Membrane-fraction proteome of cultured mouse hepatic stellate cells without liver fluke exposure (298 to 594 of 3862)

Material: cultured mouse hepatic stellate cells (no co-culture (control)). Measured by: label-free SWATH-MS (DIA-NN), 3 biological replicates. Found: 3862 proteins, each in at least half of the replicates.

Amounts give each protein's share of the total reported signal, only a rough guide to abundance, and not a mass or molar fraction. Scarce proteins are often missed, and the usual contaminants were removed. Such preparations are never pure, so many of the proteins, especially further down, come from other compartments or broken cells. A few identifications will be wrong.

MICOS complex subunit Mic60 (Immt): 0.059%, known location: mitochondrion; Acyl-coenzyme A thioesterase 13 (Acot13): 0.059%, known location: cytoplasm and cytosol; Laminin subunit beta-1 (Lamb1): 0.059%, known location: secreted and extracellular space; ADP-dependent glucokinase (Adpgk): 0.059%, known location: secreted; Serine/arginine-rich splicing factor 2 (Srsf2): 0.059%, known location: nucleus and nucleoplasm; Proliferation-associated protein 2G4 (Pa2g4): 0.059%, known location: cytoplasm and nucleus; Large ribosomal subunit protein eL30 (Rpl30): 0.059%, known location: cytoplasm; Dolichyl-diphosphooligosaccharide--protein glycosyltransferase subunit 2 (Rpn2): 0.059%, known location: endoplasmic reticulum; 3-hydroxyisobutyryl-CoA hydrolase, mitochondrial (Hibch): 0.058%, known location: mitochondrion; NHP2-like protein 1 (Snu13): 0.058%, known location: nucleus and nucleolus; Eukaryotic initiation factor 4A-III (Eif4a3): 0.058%, known location: nucleus and cytoplasm; Myoferlin (Myof): 0.058%, known location: cell membrane and nucleus; Heterogeneous nuclear ribonucleoprotein F (Hnrnpf): 0.058%, known location: nucleus and nucleoplasm; Large ribosomal subunit protein eL21 (Rpl21): 0.058%, known location: cytoplasm and cytosol.
Annexin A1 (Anxa1): 0.058%, known location: nucleus and cytoplasm; Prosaposin (Psap): 0.057%, known location: secreted and lysosome; Sterol carrier protein 2 (Scp2): 0.057%, known location: cytoplasm and peroxisome; Cytochrome b-c1 complex subunit 7 (Uqcrb): 0.057%, known location: mitochondrion; Superoxide dismutase [Mn], mitochondrial (Sod2): 0.057%, known location: mitochondrion; Large ribosomal subunit protein uL14 (Rpl23): 0.057%, known location: cytoplasm; transcript=maker-scaffold10x_201_pilon-snap-gene-0.2-mRNA-1: 0.057%; Cytochrome b-c1 complex subunit Rieske, mitochondrial (Uqcrfs1): 0.057%, known location: mitochondrion; Mitochondrial import inner membrane translocase subunit Tim13 (Timm13): 0.056%, known location: mitochondrion; Nicastrin (Ncstn): 0.056%, known location: membrane and cytoplasmic vesicle membrane; Nucleolar and coiled-body phosphoprotein 1 (Nolc1): 0.056%, known location: nucleus and nucleolus; ATP-dependent RNA helicase DDX39A (Ddx39a/Ddx39b): 0.056%, known location: nucleus and cytoplasm; Neuroplastin (Nptn): 0.056%, known location: cell membrane and postsynaptic density; Cytosol aminopeptidase (Lap3): 0.055%, known location: cytoplasm.
Dolichyl-diphosphooligosaccharide--protein glycosyltransferase subunit STT3A (Stt3a): 0.055%, known location: endoplasmic reticulum; Cytochrome c oxidase subunit NDUFA4 (Ndufa4): 0.055%, known location: mitochondrion; Trimethyllysine dioxygenase, mitochondrial (Tmlhe): 0.054%, known location: mitochondrion; Large ribosomal subunit protein uL23 (Rpl23a): 0.054%, known location: cytoplasm and nucleus; Spectrin beta chain, non-erythrocytic 1 (Sptbn1): 0.054%, known location: cytoplasm and cytoskeleton; Heat shock 70 kDa protein 1B (Hspa1b/Hspa1a): 0.054%, known location: cytoplasm and cytoskeleton; Peptidyl-prolyl cis-trans isomerase FKBP9 (Fkbp9): 0.054%, known location: endoplasmic reticulum; Pre-mRNA-processing factor 19 (Prpf19): 0.054%, known location: nucleus and nucleoplasm; Eukaryotic initiation factor 4A-II (Eif4a2/Eif4a1): 0.054%; Ferritin heavy chain (Fth1): 0.053%, known location: cytoplasm and cytoplasmic vesicle; Activator of 90 kDa heat shock protein ATPase homolog 1 (Ahsa1): 0.053%, known location: cytoplasm and cytosol; Protein ERGIC-53 (Lman1): 0.053%, known location: endoplasmic reticulum and Golgi; Signal peptide peptidase (Hm13): 0.053%, known location: endoplasmic reticulum and membrane; Guanine nucleotide-binding protein G(I)/G(S)/G(T) subunit beta-2 (Gnb2): 0.053%, known location: cytoplasm and perinuclear region.
Large ribosomal subunit protein uL10 (Rplp0): 0.053%, known location: nucleus and cytoplasm; RNA-binding protein FUS (Fus): 0.053%, known location: nucleus; Protein-lysine 6-oxidase (Lox): 0.053%, known location: secreted and extracellular space; Splicing factor 3B subunit 3 (Sf3b3): 0.053%, known location: nucleus; Poliovirus receptor (Pvr): 0.052%; L-lactate dehydrogenase A chain (Ldha): 0.052%, known location: cytoplasm; Coxsackievirus and adenovirus receptor homolog (Cxadr): 0.052%, known location: cell membrane and basolateral cell membrane; RNA-binding protein 3 (Rbm3): 0.052%, known location: nucleus and cytoplasm; Large ribosomal subunit protein uL5 (Rpl11): 0.052%, known location: nucleus and nucleolus; ATP synthase peripheral stalk subunit d, mitochondrial (Atp5pd): 0.052%, known location: mitochondrion; Sodium/potassium-transporting ATPase subunit beta-3 (Atp1b3): 0.052%, known location: apical cell membrane and basolateral cell membrane; Vesicle-fusing ATPase (Nsf): 0.051%, known location: cytoplasm; DNA-directed RNA polymerase III subunit RPC2 (Polr3b): 0.051%, known location: nucleus and cytoplasm; Tropomyosin beta chain (Tpm2): 0.051%, known location: cytoplasm and cytoskeleton.
AP-2 complex subunit beta (Ap2b1): 0.051%, known location: cell membrane and membrane; Ferritin light chain 1 (Ftl1): 0.051%, known location: cytoplasm and cytoplasmic vesicle; Ubiquitin-like FUBI-ribosomal protein eS30 fusion protein (Fau): 0.051%, known location: nucleus and cytoplasm; 3-hydroxyacyl-CoA dehydrogenase type-2 (Hsd17b10): 0.051%, known location: mitochondrion; Large ribosomal subunit protein uL16 (Rpl10): 0.051%, known location: cytoplasm; Mitochondrial import inner membrane translocase subunit TIM50 (Timm50): 0.051%, known location: mitochondrion; Vesicular integral-membrane protein VIP36 (Lman2): 0.051%, known location: Golgi; AHNAK nucleoprotein 2 (Ahnak2): 0.05%; Catalase (Cat): 0.05%, known location: peroxisome; Transitional endoplasmic reticulum ATPase (Vcp): 0.05%, known location: cytoplasm and cytosol; PRA1 family protein 3 (Arl6ip5): 0.05%, known location: endoplasmic reticulum and cell membrane; Splicing factor 3B subunit 2 (Sf3b2): 0.05%, known location: nucleus; Epoxide hydrolase 1 (Ephx1): 0.05%, known location: microsome membrane and endoplasmic reticulum; Pituitary tumor-transforming gene 1 protein-interacting protein (Pttg1ip): 0.05%, known location: cell membrane and cytoplasm.
Unconventional myosin-Ic (Myo1c): 0.05%, known location: cytoplasm and nucleus; Guanine nucleotide-binding protein G(i) subunit alpha-3 (Gnai3): 0.05%, known location: cytoplasm and cell membrane; ADP-ribosylation factor 1 (Arf1): 0.049%, known location: Golgi and synapse; Collagen alpha-1(I) chain (Col1a1): 0.049%, known location: secreted and extracellular space; Transmembrane protein 43 (Tmem43): 0.049%, known location: endoplasmic reticulum and nucleus; Nucleolar protein 58 (Nop58): 0.049%, known location: nucleus and nucleolus; Profilin-1 (Pfn1): 0.049%, known location: cytoplasm and cytoskeleton; Elongation factor 1-delta (Eef1d): 0.049%, known location: nucleus; GTP:AMP phosphotransferase AK3, mitochondrial (Ak3): 0.049%, known location: mitochondrion; Caveolae-associated protein 1 (Cavin1): 0.048%, known location: membrane and caveola; NAD(P)H-hydrate epimerase (Naxe): 0.048%, known location: mitochondrion and secreted; Small ribosomal subunit protein eS19 (Rps19): 0.048%, known location: cytoplasm and nucleus; Alpha-actinin-1 (Actn1): 0.048%, known location: cytoplasm and cytoskeleton; V-type proton ATPase subunit d 1 (Atp6v0d1): 0.048%, known location: membrane and lysosome.
UDP-glucose:glycoprotein glucosyltransferase 1 (Uggt1): 0.048%, known location: endoplasmic reticulum; Eukaryotic translation initiation factor 5A-1 (Eif5a): 0.048%, known location: cytoplasm and nucleus; Cartilage-associated protein (Crtap): 0.048%, known location: secreted and extracellular space; Transmembrane emp24 domain-containing protein 9 (Tmed9): 0.048%, known location: endoplasmic reticulum and Golgi; Far upstream element-binding protein 2 (Khsrp): 0.048%, known location: nucleus and cytoplasm; NADH dehydrogenase [ubiquinone] 1 beta subcomplex subunit 11, mitochondrial (Ndufb11): 0.048%, known location: mitochondrion; Elongation factor 1-beta (Eef1b): 0.048%; Matrin-3 (Matr3): 0.047%, known location: nucleus; ATP synthase F(0) complex subunit e, mitochondrial (Atp5me): 0.047%, known location: mitochondrion; Band 4.1-like protein 2 (Epb41l2): 0.047%, known location: cytoplasm and cytoskeleton; Ras-related protein Rab-5A (Rab5a): 0.047%, known location: cell membrane and early endosome membrane; Phosphoglycerate kinase 1 (Pgk1): 0.047%, known location: cytoplasm and cytosol; V-type proton ATPase catalytic subunit A (Atp6v1a): 0.047%, known location: cytoplasm and cytosol; Guanine nucleotide-binding protein G(s) subunit alpha isoforms short (Gnas): 0.047%, known location: cell membrane.
Splicing factor U2AF 65 kDa subunit (U2af2): 0.046%, known location: nucleus; Guanine nucleotide-binding protein subunit alpha-11 (Gna11): 0.046%, known location: cell membrane and cytoplasm; Small ribosomal subunit protein RACK1 (Rack1): 0.046%, known location: cell membrane and cytoplasm; Vacuolar ATPase assembly integral membrane protein Vma21 (Vma21): 0.046%, known location: endoplasmic reticulum and cytoplasmic vesicle; Enoyl-CoA delta isomerase 1, mitochondrial (Eci1): 0.045%, known location: mitochondrion; Large ribosomal subunit protein uL22 (Rpl17): 0.045%, known location: cytoplasm; Actin-related protein 2/3 complex subunit 4 (Arpc4): 0.045%, known location: cytoplasm and cytoskeleton; Catenin alpha-1 (Ctnna1): 0.045%, known location: cytoplasm and cytoskeleton; Cation-dependent mannose-6-phosphate receptor (M6pr): 0.045%, known location: lysosome; Spectrin alpha chain, non-erythrocytic 1 (Sptan1): 0.044%, known location: cytoplasm and cytoskeleton; ADP-ribosylation factor-like protein 8B (Arl8b): 0.044%, known location: late endosome membrane and lysosome; Small ribosomal subunit protein eS12 (Rps12): 0.044%, known location: nucleus and nucleolus; Caldesmon 1 (Cald1): 0.044%; Isovaleryl-CoA dehydrogenase, mitochondrial (Ivd): 0.044%, known location: mitochondrion.
Heterogeneous nuclear ribonucleoprotein D-like (Hnrnpdl): 0.044%, known location: nucleus and cytoplasm; Large ribosomal subunit protein eL38 (Rpl38): 0.044%, known location: cytoplasm; Caveolae-associated protein 2 (Cavin2): 0.044%, known location: cytoplasm and cytosol; Serine/arginine repetitive matrix protein 2 (Srrm2): 0.044%, known location: nucleus; Staphylococcal nuclease domain-containing protein 1 (Snd1): 0.044%, known location: cytoplasm and nucleus; Protein canopy homolog 2 (Cnpy2): 0.044%, known location: endoplasmic reticulum; Pyrroline-5-carboxylate reductase 2 (Pycr2): 0.044%, known location: cytoplasm and mitochondrion; Small ubiquitin-related modifier 1 (Sumo1): 0.043%, known location: nucleus and cytoplasm; Elongation factor G, mitochondrial (Gfm1): 0.043%, known location: mitochondrion; Tropomyosin alpha-3 chain (Tpm3): 0.043%, known location: cytoplasm and cytoskeleton; Mitochondrial 10-formyltetrahydrofolate dehydrogenase (Aldh1l2): 0.043%, known location: mitochondrion; Pre-mRNA-processing-splicing factor 8 (Prpf8): 0.043%, known location: nucleus; Neural cell adhesion molecule 1 (Ncam1): 0.043%, known location: cell membrane; Filamin-C (Flnc): 0.043%, known location: cytoplasm and membrane.
Poly(rC)-binding protein 2 (Pcbp2): 0.043%, known location: nucleus and cytoplasm; MLV-related proviral Env polyprotein (P10404): 0.043%, known location: virion membrane and cell membrane; Interleukin enhancer-binding factor 2 (Ilf2): 0.042%, known location: nucleus and nucleolus; Nuclear pore complex protein Nup107 (Nup107): 0.042%, known location: nucleus and nuclear pore complex; Voltage-gated monoatomic cation channel TMEM109 (Tmem109): 0.042%, known location: nucleus and endoplasmic reticulum; Prolyl 4-hydroxylase subunit alpha-2 (P4ha2): 0.042%, known location: endoplasmic reticulum; Src substrate cortactin (Cttn): 0.042%, known location: cytoplasm and cytoskeleton; Cytochrome b5 type B (Cyb5b): 0.042%, known location: mitochondrion; Enoyl-CoA hydratase, mitochondrial (Echs1): 0.042%, known location: mitochondrion; UDP-glucuronosyltransferase 1A7 (Ugt1a7): 0.042%, known location: endoplasmic reticulum; Cytochrome c1, heme protein, mitochondrial (Cyc1): 0.042%, known location: mitochondrion; Metalloproteinase inhibitor 3 (Timp3): 0.042%, known location: secreted and extracellular space; Protein FAM162A (Fam162a): 0.042%, known location: mitochondrion; KH domain-containing, RNA-binding, signal transduction-associated protein 1 (Khdrbs1): 0.041%, known location: nucleus and cytoplasm.
transcript=augustus_masked-scaffold10x_1084_pilon-processed-gene-0.111-mRNA-1: 0.041%; THO complex subunit 4 (Alyref): 0.041%, known location: nucleus and cytoplasm; Myelin expression factor 2 (Myef2): 0.041%, known location: nucleus; Peptidyl-prolyl cis-trans isomerase FKBP2 (Fkbp2): 0.041%, known location: endoplasmic reticulum; Apoptosis-inducing factor 1, mitochondrial (Aifm1): 0.041%, known location: mitochondrion and cytoplasm; Mitochondrial import receptor subunit TOM22 homolog (Tomm22): 0.041%, known location: mitochondrion; Nuclear pore complex protein Nup155 (Nup155): 0.04%, known location: nucleus and nuclear pore complex; Large ribosomal subunit protein eL24 (Rpl24): 0.04%, known location: cytoplasm; Myosin-9 (Myh9): 0.04%, known location: cytoplasm and cytoskeleton; Extended synaptotagmin-1 (Esyt1): 0.04%, known location: endoplasmic reticulum and cell membrane; Cathepsin D (Ctsd): 0.04%, known location: lysosome and melanosome; CUGBP Elav-like family member 1 (Celf1): 0.04%, known location: nucleus and cytoplasm; Isocitrate dehydrogenase [NAD] subunit gamma 1, mitochondrial (Idh3g): 0.039%, known location: mitochondrion; ATP-citrate synthase (Acly): 0.039%, known location: cytoplasm and cytosol.
Nucleoporin 205 (Nup205): 0.039%; Cytochrome c oxidase subunit 6B1 (Cox6b1): 0.039%, known location: mitochondrion; Bifunctional methylenetetrahydrofolate dehydrogenase/cyclohydrolase, mitochondrial (Mthfd2): 0.039%, known location: mitochondrion; Atlastin-3 (Atl3): 0.039%, known location: endoplasmic reticulum; Large ribosomal subunit protein eL36 (Rpl36): 0.039%, known location: cytoplasm and cytosol; Moesin (Msn): 0.039%, known location: cell membrane and cytoplasm; Heterogeneous nuclear ribonucleoprotein Q (Hnrnpr): 0.038%; Isoleucine--tRNA ligase, mitochondrial (Iars2): 0.038%, known location: mitochondrion; TAR DNA-binding protein 43 (Tardbp): 0.038%, known location: nucleus and cytoplasm; Catenin delta-1 (Ctnnd1): 0.038%, known location: cell junction and adherens junction; Inactive C-alpha-formylglycine-generating enzyme 2 (Sumf2): 0.038%, known location: endoplasmic reticulum; Ras GTPase-activating protein-binding protein 1 (G3bp1): 0.038%, known location: cytoplasm and cytosol; Splicing factor 3B subunit 1 (Sf3b1): 0.038%, known location: nucleus; Nuclear pore complex protein Nup85 (Nup85): 0.038%, known location: nucleus and nuclear pore complex.
Ras-related protein Rap-1b (Rap1b): 0.038%, known location: cell membrane and cytoplasm; Ras-related protein Rab-21 (Rab21): 0.038%, known location: endoplasmic reticulum and Golgi; NADH dehydrogenase [ubiquinone] flavoprotein 1, mitochondrial (Ndufv1): 0.038%, known location: mitochondrion; ATP-dependent RNA helicase DHX15 (Dhx15): 0.038%, known location: nucleus and nucleolus; Protein transport protein Sec61 subunit beta (Sec61b): 0.037%, known location: endoplasmic reticulum; Annexin A5 (Anxa5): 0.037%; Eukaryotic translation initiation factor 6 (Eif6): 0.037%, known location: cytoplasm and nucleus; Early endosome antigen 1 (Eea1): 0.037%, known location: cytoplasm and early endosome membrane; Serine/arginine-rich splicing factor 6 (Srsf6): 0.037%, known location: nucleus; Large ribosomal subunit protein eL28 (Rpl28): 0.037%, known location: cytoplasm; transcript=maker-scaffold10x_330_pilon-augustus-gene-0.114-mRNA-1: 0.037%; Myosin light polypeptide 6 (Myl6): 0.036%; Fibronectin (Fn1): 0.036%, known location: secreted and extracellular space; Vesicle-associated membrane protein 8 (Vamp8): 0.036%, known location: lysosome and late endosome membrane.
Nuclear pore complex protein Nup133 (Nup133): 0.036%, known location: nucleus and nuclear pore complex; Large neutral amino acids transporter small subunit 1 (Slc7a5): 0.036%, known location: apical cell membrane and cell membrane; GTPase NRas (Nras/Kras/Hras): 0.036%, known location: cell membrane and Golgi; Matrix metalloproteinase-14 (Mmp14): 0.036%, known location: cell membrane and melanosome; Integrin alpha-5 (Itga5): 0.036%, known location: cell membrane and cell junction; Serrate RNA effector molecule homolog (Srrt): 0.036%, known location: nucleus and nucleoplasm; Caveolin-1 (Cav1): 0.035%, known location: Golgi and cell membrane; Amine oxidase [flavin-containing] B (Maob): 0.035%, known location: mitochondrion; Large ribosomal subunit protein bL12m (Mrpl12): 0.035%, known location: mitochondrion; Sterol-4-alpha-carboxylate 3-dehydrogenase, decarboxylating (Nsdhl): 0.035%, known location: endoplasmic reticulum and lipid droplet; ATP synthase peripheral stalk subunit F6, mitochondrial (Atp5pf): 0.035%, known location: mitochondrion; Endoplasmic reticulum-Golgi intermediate compartment protein 1 (Ergic1): 0.035%, known location: endoplasmic reticulum and Golgi; Epidermal growth factor receptor (Egfr): 0.035%, known location: cell membrane and endoplasmic reticulum; Mitochondrial carrier homolog 2 (Mtch2): 0.035%, known location: mitochondrion.
Small ribosomal subunit protein uS19 (Rps15): 0.035%, known location: cytoplasm; Drebrin (Dbn1): 0.035%, known location: cytoplasm and cell projection; Nuclear pore complex protein Nup160 (Nup160): 0.035%, known location: nucleus and nuclear pore complex; Translocon-associated protein subunit delta (Ssr4): 0.035%, known location: endoplasmic reticulum; Syntaxin-12 (Stx12): 0.035%, known location: endosome membrane and Golgi; Eukaryotic initiation factor 4A-I (Eif4a1): 0.034%, known location: cytoplasm and perinuclear region; Histone H1.4 (H1-4): 0.034%, known location: nucleus and chromosome; Protein S100-A6 (S100a6): 0.034%, known location: nucleus and cytoplasm; Reticulocalbin-3 (Rcn3): 0.034%, known location: endoplasmic reticulum; Ribosome biogenesis protein BRX1 homolog (Brix1): 0.034%, known location: nucleus and nucleolus; Small ribosomal subunit protein eS7 (Rps7): 0.034%, known location: cytoplasm and cytoskeleton; Heterogeneous nuclear ribonucleoprotein U-like protein 2 (Hnrnpul2): 0.034%, known location: nucleus; Small nuclear ribonucleoprotein Sm D1 (Snrpd1): 0.034%, known location: cytoplasm and cytosol; RNA-binding protein 39 (Rbm39): 0.034%, known location: nucleus.
Cell division control protein 42 homolog (Cdc42): 0.034%, known location: cell membrane and midbody; Bcl-2-associated transcription factor 1 (Bclaf1): 0.034%, known location: cytoplasm and nucleus; Peptidyl-prolyl cis-trans isomerase FKBP11 (Fkbp11): 0.033%, known location: membrane; Ran GTPase-activating protein 1 (Rangap1): 0.033%, known location: cytoplasm and nucleus; Elongation factor Ts, mitochondrial (Tsfm): 0.033%, known location: mitochondrion; Cytochrome b-c1 complex subunit 9 (Uqcr10): 0.033%, known location: mitochondrion; Small ribosomal subunit protein mS34 (Mrps34): 0.033%, known location: mitochondrion; Cleavage and polyadenylation specificity factor subunit 5 (Nudt21): 0.033%, known location: nucleus and cytoplasm; Interleukin enhancer-binding factor 3 (Ilf3): 0.033%, known location: nucleus and nucleolus; Lupus La protein homolog (Ssb): 0.033%, known location: nucleus; Heme oxygenase 2 (Hmox2): 0.033%, known location: microsome membrane and endoplasmic reticulum; Lanosterol synthase (Lss): 0.033%, known location: endoplasmic reticulum; Actin-related protein 2/3 complex subunit 5 (Arpc5): 0.033%, known location: cytoplasm and cytoskeleton; ATP-dependent Clp protease proteolytic subunit, mitochondrial (Clpp): 0.032%, known location: mitochondrion.
Large ribosomal subunit protein eL20 (Rpl18a): 0.032%, known location: cytoplasm; U2 small nuclear ribonucleoprotein A' (Snrpa1): 0.032%, known location: nucleus; V-type proton ATPase subunit a (Tcirg1): 0.032%; Actin-related protein 2/3 complex subunit 3 (Arpc3): 0.032%, known location: cytoplasm and cytoskeleton; Prostaglandin G/H synthase 2 (Ptgs2): 0.032%, known location: microsome membrane and endoplasmic reticulum; Ras-related GTP-binding protein C (Rragc): 0.032%, known location: cytoplasm and nucleus; 116 kDa U5 small nuclear ribonucleoprotein component (Eftud2): 0.032%, known location: nucleus; Protein delta homolog 1 (Dlk1): 0.032%, known location: membrane and cytoplasm; Small nuclear ribonucleoprotein G (Snrpg): 0.032%, known location: cytoplasm and cytosol; Nuclear pore complex protein Nup50 (Nup50): 0.032%, known location: nucleus and nuclear pore complex; Protein S100-A4 (S100a4): 0.031%, known location: secreted and nucleus; Serine protease HTRA2, mitochondrial (Htra2): 0.031%, known location: mitochondrion; Actin-related protein 2 (Actr2): 0.031%, known location: cytoplasm and cytoskeleton; Lysosome membrane protein 2 (Scarb2): 0.031%, known location: lysosome.
Lysosomal acid glucosylceramidase (Gba1): 0.031%, known location: lysosome; F-actin-capping protein subunit beta (Capzb): 0.031%, known location: cytoplasm and cytoskeleton; Ribosome-binding protein 1 (Rrbp1): 0.031%, known location: endoplasmic reticulum; Transmembrane emp24 domain-containing protein 10 (Tmed10): 0.031%, known location: endoplasmic reticulum and Golgi; U5 small nuclear ribonucleoprotein 200 kDa helicase (Snrnp200): 0.031%, known location: nucleus; Actin-related protein 2/3 complex subunit 2 (Arpc2): 0.031%, known location: cytoplasm and cytoskeleton; F-actin-capping protein subunit alpha-2 (Capza2): 0.031%; RNA-binding protein 14 (Rbm14): 0.031%, known location: nucleus and nucleolus; Poly(rC)-binding protein 1 (Pcbp1): 0.031%, known location: nucleus and cytoplasm; Small ribosomal subunit protein mS22 (Mrps22): 0.03%, known location: mitochondrion; Transmembrane emp24 domain-containing protein 2 (Tmed2): 0.03%, known location: cytoplasmic vesicle membrane and cytoplasmic vesicle; Myristoylated alanine-rich C-kinase substrate (Marcks): 0.03%, known location: cell membrane and cytoplasm; Annexin A6 (Anxa6): 0.03%, known location: cytoplasm and melanosome; Nuclear pore complex protein Nup54 (Nup54): 0.03%, known location: nucleus and nuclear pore complex.
Splicing factor 3A subunit 3 (Sf3a3): 0.03%, known location: nucleus; Chromobox protein homolog 5 (Cbx5): 0.03%, known location: nucleus and chromosome; Platelet-activating factor acetylhydrolase IB subunit beta (Pafah1b1): 0.03%, known location: cytoplasm and cytoskeleton; Protein lin-7 homolog C (Lin7c): 0.03%, known location: cell membrane and basolateral cell membrane; Phospholipid scramblase 1 (Plscr1): 0.03%, known location: cell membrane and nucleus; H/ACA ribonucleoprotein complex subunit DKC1 (Dkc1): 0.03%, known location: nucleus and nucleolus; Ras-related protein Rab-9A (Rab9a): 0.03%, known location: cell membrane and endoplasmic reticulum; Plexin-B2 (Plxnb2): 0.03%, known location: cell membrane; Inosine-5'-monophosphate dehydrogenase 2 (Impdh2): 0.03%, known location: cytoplasm and nucleus; CAAX prenyl protease 1 homolog (Zmpste24): 0.03%, known location: endoplasmic reticulum and nucleus; Serine/threonine-protein phosphatase 2A 65 kDa regulatory subunit A alpha isoform (Ppp2r1a): 0.03%, known location: cytoplasm and nucleus; Peroxisomal multifunctional enzyme type 2 (Hsd17b4): 0.03%, known location: peroxisome; Myeloid-derived growth factor (Mydgf): 0.03%, known location: secreted and endoplasmic reticulum; Tetraspanin-3 (Tspan3): 0.03%, known location: membrane.
Multifunctional procollagen lysine hydroxylase and glycosyltransferase LH3 (Plod3): 0.03%, known location: rough endoplasmic reticulum and endoplasmic reticulum; Pre-mRNA-processing factor 6 (Prpf6): 0.03%, known location: nucleus and nucleoplasm; U2 snRNP-associated SURP motif-containing protein (U2surp): 0.029%, known location: nucleus; Cytochrome P450 20A1 (Cyp20a1): 0.029%, known location: membrane; Protein LYRIC (Mtdh): 0.029%, known location: endoplasmic reticulum and nucleus; Mitochondrial-processing peptidase subunit beta (Pmpcb): 0.029%, known location: mitochondrion; Oligoribonuclease, mitochondrial (Rexo2): 0.029%, known location: mitochondrion and cytoplasm; Mitochondrial 2-oxoglutarate/malate carrier protein (Slc25a11): 0.029%, known location: mitochondrion; 3-beta-hydroxysteroid-Delta(8),Delta(7)-isomerase (Ebp): 0.029%, known location: endoplasmic reticulum and nucleus; ATP synthase F(0) complex subunit g, mitochondrial (Atp5mg): 0.029%, known location: mitochondrion; Protein FAM50A (Fam50a): 0.029%, known location: nucleus; Ras and Rab interactor 1 (Rin1): 0.029%, known location: cytoplasm and membrane; Nuclear pore complex protein Nup98-Nup96 (Nup98): 0.029%, known location: nucleus and nuclear pore complex; Rho-related GTP-binding protein RhoB (Rhob): 0.028%, known location: late endosome membrane and cell membrane.
AP-2 complex subunit alpha-2 (Ap2a2): 0.028%, known location: cell membrane and membrane; Calcium load-activated calcium channel (Tmco1): 0.028%, known location: endoplasmic reticulum and Golgi; Fibulin-2 (Fbln2): 0.028%, known location: secreted and extracellular space; Nucleoprotein TPR (Tpr): 0.028%, known location: nucleus and nuclear pore complex; Large ribosomal subunit protein uL23m (Mrpl23): 0.028%, known location: mitochondrion; Dephospho-CoA kinase domain-containing protein (Dcakd): 0.028%; Endoplasmic reticulum resident protein 44 (Erp44): 0.028%, known location: endoplasmic reticulum; Cytochrome c oxidase subunit 5A, mitochondrial (Cox5a): 0.028%, known location: mitochondrion; Small ribosomal subunit protein eS21 (Rps21): 0.028%, known location: cytoplasm and cytosol; Proliferating cell nuclear antigen (Pcna): 0.028%, known location: nucleus; Small ribosomal subunit protein mS25 (Mrps25): 0.028%, known location: mitochondrion; Transcription intermediary factor 1-beta (Trim28): 0.028%, known location: nucleus; Cadherin-2 (Cdh2): 0.028%, known location: cell membrane and sarcolemma; Renin receptor (Atp6ap2): 0.027%, known location: endoplasmic reticulum and lysosome.
ATP-dependent RNA helicase DDX3Y (Ddx3y/Ddx3x): 0.027%, known location: cytoplasm and nucleus; Carboxypeptidase D (Cpd): 0.027%, known location: cell membrane; Hematopoietic progenitor cell antigen CD34 (Cd34): 0.027%, known location: membrane.